== Homo sapiens GOLM2 (Protein GOLM2) [Q6P4E1] (entries 1 to 270 of 540) ==

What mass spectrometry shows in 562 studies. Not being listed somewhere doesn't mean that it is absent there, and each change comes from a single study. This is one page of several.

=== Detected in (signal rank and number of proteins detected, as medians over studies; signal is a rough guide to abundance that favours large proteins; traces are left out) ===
- EBC-1 cells | rank 610 of 5000 (2 studies, 320 to 890)
- IMR-32 cells | rank 600 of 3200 (1 study)
- BT-20 cells | rank 1200 of 8100 (1 study)
- PEO1 cells | rank 1000 of 6300 (1 study)
- KMS-34 cells | rank 910 of 4700 (1 study)
- colon goblet cells | rank 1200 of 6800 (1 study)
- prostate | rank 1000 of 4700 (2 studies, 360 to 1700)
- pancreas | rank 1300 of 6200 (3 studies, 610 to 2800)
- fibroblasts (Homo sapiens with Human betaherpesvirus 5) | rank 1500 of 6900 (1 study)
- osteoblasts | rank 1500 of 7100 (1 study)
- pancreatic neuroendocrine neoplasm | rank 1500 of 7000 (1 study)
- Ishikawa cells | rank 1600 of 6800 (1 study)
- MFM223 and MDA-MB-231 cells | rank 1600 of 6900 (1 study)
- synovial membrane | rank 1600 of 7000 (1 study)
- ABC-1 cells | rank 1100 of 3300 (1 study)
- pancreatic islets | rank 1300 of 4700 (3 studies, 880 to 1800)
- 1BR3-hTERT cells | rank 1700 of 7400 (1 study)
- testis | rank 1500 of 5700 (1 study)
- bone marrow plasma cells | rank 1400 of 4900 (2 studies, 1100 to 1700)
- cerebrospinal fluid | rank 700 of 1200 (8 studies, middle half 540 to 750)
- induced hepatocytes | rank 1600 of 5900 (1 study)
- AMO-1 cells | rank 1500 of 5300 (1 study)
- proximal tubular epithelial cells | rank 1700 of 6400 (1 study)
- transplanted colon organoids | rank 1500 of 4700 (1 study)
- bile duct | rank 1500 of 4600 (1 study)
- prostate cancer organoids | rank 1900 of 7100 (1 study)
- OV231 cells | rank 1900 of 7200 (1 study)
- foreskin fibroblasts | rank 1900 of 7200 (1 study)
- Hs 578T cells | rank 1700 of 5800 (1 study)
- colon organoids | rank 2000 of 7500 (1 study)
- HCT-15 cells | rank 1800 of 5900 (2 studies, 500 to 3000)
- Flp-In T-REx 293 cells | rank 2100 of 8300 (1 study)
- kidney tubular epithelial cells | rank 2200 of 9200 (1 study)
- LS1034 cells | rank 2100 of 7900 (1 study)
- colorectal adenoma | rank 1700 of 5200 (2 studies, 1400 to 2000)
- cervical squamous cell carcinoma cells | rank 1900 of 6300 (1 study)
- adrenal gland | rank 1900 of 6300 (3 studies, 1300 to 4200)
- iPSC-derived cardioids | rank 1600 of 4600 (1 study)
- prostate cancer cells | rank 1800 of 5500 (2 studies, 560 to 3000)
- craniopharyngioma | rank 1800 of 5300 (1 study)
- articular chondrocytes | rank 2100 of 7200 (1 study)
- CaOV3 cells | rank 1700 of 5000 (1 study)
- granulosa cells | rank 1700 of 4600 (3 studies, 1100 to 1900)
- aortic valve | rank 1500 of 3800 (1 study)
- NCI-H929 cells | rank 2300 of 8500 (1 study)
- cultured cancer cells | rank 2300 of 8300 (1 study)
- hepatic stellate cells | rank 2000 of 6400 (1 study)
- aortic smooth muscle cells | rank 1800 of 5300 (1 study)
- glioblastoma cells | rank 2400 of 8700 (2 studies, 2000 to 2700)
- prostate tumor orthograft (Homo sapiens with Mus musculus) | rank 1400 of 3000 (1 study)
- liver spheroids | rank 2000 of 5900 (1 study)
- HCCLM3 cells | rank 2000 of 5800 (1 study)
- lentoid bodies | rank 2500 of 8700 (1 study)
- pancreatic stroma | rank 1200 of 2000 (1 study)
- OVCAR-3 cells | rank 2500 of 8700 (2 studies, 1800 to 3200)
- TT cells | rank 2400 of 8100 (1 study)
- metastatic pancreatic ductal adenocarcinoma tumor | rank 2300 of 7000 (1 study)
- MCF7 and T47D cells | rank 2300 of 7400 (1 study)
- fibroblastic foci | rank 1400 of 2700 (1 study)
- MRC-5 cells | rank 2100 of 5900 (1 study)
- valve interstitial cells | rank 2400 of 7600 (1 study)
- bone marrow mesenchymal stem cells | rank 2100 of 5500 (2 studies, 1700 to 2500)
- MKN45 cells | rank 1400 of 2400 (1 study)
- MRC-5 cells (Homo sapiens with Simian adenovirus Y25 with Severe acute respiratory syndrome coronavirus 2) | rank 2200 of 5900 (1 study)
- iPSC-derived neural cells | rank 2600 of 8300 (1 study)
- neural stem cells | rank 2600 of 8400 (2 studies, 1700 to 3500)
- pheochromocytoma cells | rank 1700 of 3600 (1 study)
- fibroblasts | rank 2200 of 5700 (4 studies, 1300 to 2900)
- pancreatic tumor | rank 2600 of 8200 (2 studies, 2400 to 2800)
- kidney | rank 2300 of 6400 (1 study)
- U251 cells | rank 2100 of 5400 (3 studies, 1600 to 2700)
- BeWo b30 cells | rank 1800 of 4000 (1 study)
- urine | rank 1300 of 1900 (2 studies, 730 to 1800)
- colorectal tumor | rank 2600 of 8000 (2 studies, 2400 to 2800)
- HFFF-TERT fibroblasts (Homo sapiens with Human betaherpesvirus 5) | rank 2400 of 7000 (2 studies, 2400 to 2500)
- LX-2 cells | rank 2500 of 7300 (2 studies, 1000 to 4000)
- A549 cells (Homo sapiens with Simian adenovirus Y25 with Severe acute respiratory syndrome coronavirus 2) | rank 2300 of 6400 (1 study)
- mesangial cells | rank 2400 of 6800 (1 study)
- oral squamous cell carcinoma | rank 2000 of 4600 (1 study)
- Huh7 cells (Homo sapiens with Severe acute respiratory syndrome coronavirus 2) | rank 2600 of 7600 (1 study)
- K029A cells | rank 2400 of 6600 (1 study)
- GSC456 glioblastoma stem cells | rank 2500 of 7000 (1 study)
- JHOC-5 cells | rank 2500 of 6900 (2 studies, 1800 to 3200)
- hTERT-BJ-5ta fibroblasts | rank 1500 of 2300 (1 study)
- iPSC-derived neuronal cells | rank 2700 of 7600 (1 study)
- myotubes | rank 1500 of 2500 (1 study)
- astrocytes (Homo sapiens with Severe acute respiratory syndrome coronavirus 2) | rank 2300 of 5600 (1 study)
- ARPE-19 cells | rank 2800 of 8300 (1 study)
- OPM-2 cells | rank 2800 of 8100 (1 study)
- HT-29 cells | rank 2800 of 8300 (4 studies, 1900 to 2900)
- patient-derived tumoroids | rank 2500 of 6600 (1 study)
- 22Rv1 cells | rank 2200 of 5100 (4 studies, 1700 to 3500)
- KBM-7 cells | rank 2700 of 7500 (1 study)
- VL-17A cells | rank 2500 of 6100 (1 study)
- RC-K8 cells | rank 2800 of 7800 (1 study)
- breast tumor | rank 2100 of 4600 (5 studies, 1600 to 3500)
- astrocytes (Homo sapiens with Human immunodeficiency virus 1 with Severe acute respiratory syndrome coronavirus 2) | rank 2400 of 5600 (1 study)
- NIH:OVCAR-3 cells | rank 2200 of 4900 (1 study)
- liver sinusoidal endothelial cells | rank 2600 of 6800 (1 study)
- SNU-C5 cells (Homo sapiens with Escherichia coli) | rank 3000 of 9100 (1 study)
- OVSAHO cells | rank 2200 of 5000 (1 study)
- LNCaP cells | rank 2500 of 6000 (7 studies, 710 to 5000)
- HPAC cells | rank 2500 of 6100 (1 study)
- KM12L4a cells | rank 2400 of 5600 (1 study)
- blastocyst | rank 2500 of 5800 (1 study)
- osteosarcoma cells | rank 2800 of 7100 (1 study)
- lung tumor | rank 2700 of 6800 (2 studies, 1900 to 3500)
- liver endothelial cells | rank 3000 of 8400 (1 study)
- SNU-C5 cells | rank 2900 of 8000 (1 study)
- A-498 cells | rank 2800 of 7400 (1 study)
- iPSC-derived astrocytes (Homo sapiens with JC polyomavirus) | rank 2900 of 7600 (1 study)
- colon mucosa | rank 2200 of 4600 (2 studies, 2000 to 2500)
- LS180 cells | rank 3500 of 11000 (1 study)
- tumor | rank 2600 of 6200 (1 study)
- astrocytes | rank 2500 of 5600 (1 study)
- A549 cells | rank 2800 of 7100 (20 studies, middle half 2300 to 3500)
- LM2 cells | rank 2800 of 7100 (1 study)
- stem cell-derived islets | rank 2300 of 4700 (1 study)
- VCaP cells | rank 2700 of 6300 (2 studies, 2100 to 3200)
- skeletal muscle myotubes | rank 1900 of 3300 (1 study)
- iPSC-derived dopaminergic neurons | rank 3200 of 8800 (1 study)
- Caco-2 cells (Homo sapiens with Severe acute respiratory syndrome coronavirus 2) | rank 2700 of 6300 (2 studies, 2000 to 3400)
- pericytes (Homo sapiens with Severe acute respiratory syndrome coronavirus 2) | rank 2800 of 6500 (1 study)
- N/TERT-1 keratinocytes | rank 2800 of 6900 (1 study)
- fibroblasts (Homo sapiens with Murine respirovirus) | rank 2900 of 7300 (1 study)
- SU.86.86 cells | rank 3100 of 7900 (1 study)
- pleura | rank 2600 of 5500 (1 study)
- A375R cells | rank 2600 of 5600 (1 study)
- coronary artery smooth muscle cells | rank 2000 of 3400 (1 study)
- hepatocytes | rank 2500 of 5100 (3 studies, 2100 to 3100)
- head and neck squamous cell carcinoma tumor | rank 3300 of 9200 (1 study)
- OCI-Ly1 cells | rank 3100 of 7900 (1 study)
- retinal pigment epithelium | rank 2900 of 7100 (1 study)
- HFF-1 cells | rank 3000 of 7200 (2 studies)
- IGROV1 cells | rank 2500 of 5200 (1 study)
- SK-MEL-28 cells | rank 3600 of 11000 (1 study)
- cerebellum | rank 2200 of 3800 (1 study)
- 293T cells | rank 3100 of 7600 (1 study)
- differentiated neural progenitor cells | rank 2700 of 5900 (1 study)
- Huh7 cells | rank 3100 of 7500 (8 studies, middle half 1700 to 4400)
- jejunal enteroids | rank 2900 of 6700 (1 study)
- 293T cells (Homo sapiens with Severe acute respiratory syndrome coronavirus 2) | rank 3100 of 7600 (1 study)
- synovial fibroblasts | rank 2300 of 4100 (2 studies, 1500 to 3000)
- WM239A cells | rank 3000 of 7200 (1 study)
- Mast97 cells | rank 3300 of 8700 (1 study)
- neurons | rank 2700 of 5800 (1 study)
- induced neurons | rank 3100 of 7600 (3 studies, 3000 to 5200)
- spleen | rank 2000 of 3200 (1 study)
- hepatic progenitor cells | rank 2100 of 3400 (1 study)
- RKO cells | rank 3000 of 7000 (5 studies, 170 to 4200)
- cerebral organoids | rank 3000 of 6800 (5 studies, 2900 to 4100)
- HFFF-TERT fibroblasts (Homo sapiens with Vaccinia virus) | rank 3000 of 6900 (2 studies, 2800 to 3200)
- skin tumor | rank 2900 of 6500 (1 study)
- HUVEC | rank 3400 of 8900 (2 studies, 3200 to 3700)
- HCT116 cells | rank 3000 of 6700 (16 studies, middle half 2700 to 3400)
- pericytes (Homo sapiens with Human immunodeficiency virus 1 with Severe acute respiratory syndrome coronavirus 2) | rank 2900 of 6500 (1 study)
- lung | rank 3100 of 7300 (4 studies, 2700 to 5300)
- A549-ACE2 cells | rank 2800 of 6000 (2 studies, 1800 to 3800)
- JJN-3 cells | rank 3400 of 8400 (1 study)
- jejunal enterocytes | rank 2900 of 6200 (1 study)
- sperm | rank 2600 of 5000 (3 studies, 2100 to 3000)
- Huh7 cells (Homo sapiens with SARS coronavirus) | rank 3000 of 6500 (1 study)
- HLE-B3 cells | rank 2500 of 4600 (1 study)
- prefrontal cortex | rank 3400 of 8500 (1 study)
- blood outgrowth endothelial cells | rank 3400 of 8300 (1 study)
- gingival fibroblasts (Homo sapiens with Human alphaherpesvirus 1) | rank 2700 of 5200 (1 study)
- iPSC-derived astrocytes | rank 3100 of 6800 (4 studies, 1700 to 4200)
- A549-ACE2 cells (Homo sapiens with Severe acute respiratory syndrome coronavirus 2) | rank 2900 of 6000 (2 studies, 1900 to 3800)
- skin fibroblasts | rank 2500 of 4500 (3 studies, 2400 to 4800)
- cultured adipocytes | rank 2900 of 6000 (1 study)
- DLD-1 cells | rank 3500 of 8900 (3 studies, 3100 to 3800)
- giant cell tumor of bone cells | rank 3100 of 7000 (1 study)
- mesenchymal stem cells | rank 3100 of 6900 (2 studies, 2100 to 4100)
- PNT1A cells | rank 2700 of 5300 (1 study)
- THP-1 cells | rank 2900 of 6100 (8 studies, middle half 2700 to 3100)
- cultured breast cell line | rank 3100 of 6900 (1 study)
- trophoblast stem cells | rank 2700 of 5200 (2 studies, 2600 to 2900)
- Calu-3 cells | rank 3300 of 7400 (2 studies, 2900 to 3600)
- double-positive cells | rank 2900 of 5800 (1 study)
- rectal cancer | rank 2400 of 4000 (1 study)
- endothelial colony forming cells | rank 3500 of 8300 (1 study)
- HFF-1 cells (Homo sapiens with Human betaherpesvirus 5) | rank 2700 of 5100 (1 study)
- aortic endothelial cells | rank 3500 of 8600 (1 study)
- PSN1 cells | rank 3600 of 8900 (1 study)
- HFFF2 cells | rank 3100 of 6700 (1 study)
- MAST109 cells | rank 3600 of 8700 (1 study)
- bone marrow mesenchymal stromal cells | rank 2700 of 4800 (2 studies, 2200 to 3100)
- A549-hACE2 cells | rank 3200 of 6700 (1 study)
- telencephalic organoids | rank 3000 of 5900 (1 study)
- ovarian clear cell carcinoma cells | rank 3000 of 6100 (1 study)
- glioma stem cells | rank 3600 of 8500 (2 studies, 3200 to 4000)
- A549-hACE2 cells (Homo sapiens with Severe acute respiratory syndrome coronavirus 2) | rank 3200 of 6700 (1 study)
- HepG2 cells | rank 3300 of 7000 (16 studies, middle half 2600 to 3900)
- cortical organoids | rank 3000 of 6100 (1 study)
- HFFF-TERT fibroblasts | rank 3200 of 6900 (2 studies, 3200 to 3300)
- HFFF2 cells (Homo sapiens with Human betaherpesvirus 5) | rank 3200 of 6800 (1 study)
- exocrine pancreas | rank 3000 of 5800 (2 studies, 2700 to 3200)
- MDA-MB-468 cells | rank 4100 of 11000 (1 study)
- Panc 10.05 cells | rank 2900 of 5500 (1 study)
- bladder cancer cell lines | rank 2700 of 4900 (1 study)
- TEX cells | rank 3200 of 6800 (1 study)
- cardiac fibroblasts | rank 2500 of 3900 (1 study)
- cardiac endothelial cells | rank 3600 of 8400 (1 study)
- PC-3 cells | rank 3300 of 6900 (7 studies, 2700 to 6200)
- T-ALL cells | rank 3400 of 7500 (1 study)
- T47D cells | rank 3100 of 5900 (3 studies, 2400 to 3200)
- midbrain organoids | rank 3200 of 6300 (1 study)
- LS174T cells | rank 3100 of 6000 (1 study)
- liver | rank 2800 of 4900 (9 studies, middle half 2000 to 3200)
- NCI-H1568 cells | rank 3400 of 7200 (1 study)
- MelJuSo cells | rank 3300 of 6700 (1 study)
- lung endothelial cells | rank 3700 of 8500 (1 study)
- pericytes | rank 3200 of 6500 (1 study)
- Merkel cell carcinoma xenograft tumor (Homo sapiens with Mus musculus) | rank 4200 of 11000 (1 study)
- nasal mucosa | rank 2600 of 4000 (1 study)
- AGS cells | rank 3300 of 6500 (2 studies, 3200 to 3400)
- dentate gyrus | rank 2800 of 4900 (1 study)
- U937 cells | rank 3300 of 6400 (3 studies, 1800 to 4400)
- CD8+ CAR-T cells | rank 3300 of 6400 (1 study)
- SH-SY5Y cells | rank 3800 of 8400 (9 studies, middle half 3400 to 3900)
- MCF7 cells | rank 3400 of 7000 (12 studies, middle half 2800 to 4000)
- neural progenitor cells | rank 3400 of 6700 (2 studies, 2900 to 3800)
- A549 cells (Homo sapiens with Influenza A virus) | rank 3900 of 8800 (2 studies, 3200 to 4500)
- DKFZ-BT66 cells | rank 3100 of 5700 (1 study)
- mature monocyte-derived dendritic cells | rank 2500 of 3800 (1 study)
- peripheral blood leukocytes | rank 2600 of 4100 (1 study)
- TIG-3 cells | rank 3400 of 6700 (1 study)
- NB1 cells | rank 3800 of 8300 (2 studies, 3300 to 4300)
- pancreatic cancer cells | rank 3200 of 5900 (2 studies, 2600 to 3700)
- DU145 cells | rank 3300 of 6200 (2 studies, 3200 to 3300)
- lymphoma cell lines | rank 4000 of 9100 (1 study)
- LPS141 cells | rank 3400 of 6600 (1 study)
- monocyte-derived mature dendritic cells | rank 2600 of 3900 (1 study)
- bone marrow stromal stem cells | rank 2500 of 3700 (1 study)
- skin-derived mast cells | rank 2700 of 4100 (1 study)
- gastric cancer cell lines | rank 3600 of 7500 (1 study)
- NCI-H2030 cells | rank 3300 of 6200 (1 study)
- 1321N1 cells | rank 4400 of 11000 (1 study)
- iPSC-derived midbrain dopaminergic neurons | rank 3500 of 6800 (2 studies, 2900 to 4000)
- liver metastasis | rank 3500 of 7000 (1 study)
- dermal fibroblasts | rank 3200 of 5700 (8 studies, middle half 2500 to 3600)
- MIA PaCa-2 cells | rank 3500 of 6800 (3 studies, 2800 to 5000)
- SK-OV-3 cells | rank 2800 of 4400 (2 studies, 2700 to 2800)
- THP-1 macrophages | rank 3400 of 6300 (2 studies, 3000 to 3800)
- embryoid bodies | rank 3600 of 7200 (1 study)
- mature monocyte-derived dendritic cells (Homo sapiens with human herpesvirus 2) | rank 2600 of 3800 (1 study)
- H4 cells | rank 3000 of 5100 (1 study)
- fibroblasts (Homo sapiens with human cytomegalovirus) | rank 3400 of 6600 (1 study)
- ovarian carcinoma | rank 2800 of 4400 (1 study)
- medulloblastoma tumor | rank 3900 of 8300 (1 study)
- iPSC-derived cardiomyocytes | rank 4000 of 8800 (2 studies, 3900 to 4200)
- brain endothelial cells | rank 4000 of 8500 (1 study)
- Huh7 cells (Homo sapiens with MERS coronavirus) | rank 3600 of 6900 (1 study)
- HFFF-TERT fibroblasts (Homo sapiens with human cytomegalovirus) | rank 3700 of 7300 (1 study)
- colon | rank 2900 of 4400 (3 studies, 2500 to 4500)
- LM3 cells | rank 3100 of 5300 (1 study)
- Caco-2 cells | rank 3400 of 6300 (2 studies, 3400 to 3500)
- colorectal cancer organoids | rank 3500 of 6300 (2 studies, 2500 to 4400)
- lung adenocarcinoma cells | rank 3700 of 7100 (2 studies, 3600 to 3700)
- embryonic stem cells | rank 3900 of 8100 (4 studies, 3700 to 4200)
- kidney endothelial cells | rank 4000 of 8500 (1 study)
- choroid plexus organoids | rank 3500 of 6300 (1 study)
- placenta barrier model | rank 3700 of 7000 (1 study)
- HEK293A cells | rank 2900 of 4400 (1 study)
- breast | rank 3800 of 7300 (1 study)
- monocyte-derived macrophages | rank 3500 of 6300 (2 studies, 3200 to 3800)
- MM.1S cells | rank 3600 of 6800 (5 studies, 1900 to 4300)
- A2780 cells | rank 3500 of 6300 (2 studies, 3400 to 3600)
- CD4+ T cells | rank 3900 of 7700 (2 studies, 2800 to 5000)
- A375 cells | rank 3800 of 7400 (6 studies, 2400 to 5200)